## Homo sapiens Serine/threonine-protein kinase pim-1 (PIM1) [P11309]

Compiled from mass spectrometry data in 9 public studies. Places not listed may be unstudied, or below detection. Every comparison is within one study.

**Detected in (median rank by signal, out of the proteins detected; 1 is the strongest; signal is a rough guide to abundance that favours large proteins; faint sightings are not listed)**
- stratum corneum [#2400 of 3500 (1 study)]
- K562 cells [#4900 of 8200 (2 studies, 4500 to 5400)]
- COR-L24 cells [#5300 of 8500 (1 study)]

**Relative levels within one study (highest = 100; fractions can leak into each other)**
- CCRF-HSB-2 cells 100, DND-41 cells 98, ALL-SIL cells 80, COG-LL-355h cells 30, down to CCRF-CEM cells 6

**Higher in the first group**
- 8 uM Bortezomib (4 h) vs untreated, proliferative cells — human IMR90 lung fibroblasts — quantified only in Prolif. + Bortezomib (n=4)
- hypoxia vs normoxia, both at pH 6.4 — human SW1222 colorectal cancer cells — 3.5x (n=3)
- acidic pH 6.4 vs pH 7.4, both in hypoxia — human SW1222 colorectal cancer cells — 3.2x (n=3)

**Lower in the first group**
- erdafitinib-resistant vs parental — human JMSU1 bladder cancer cells — 1.6x (n=3)

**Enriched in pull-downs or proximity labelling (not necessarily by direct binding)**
- TurboID-PIM1 pull-down vs TurboID alone — streptavidin pull-downs from PIM1-knockout human HBL1 DLBCL cells — quantified only in TurboID-PIM1 (n=4)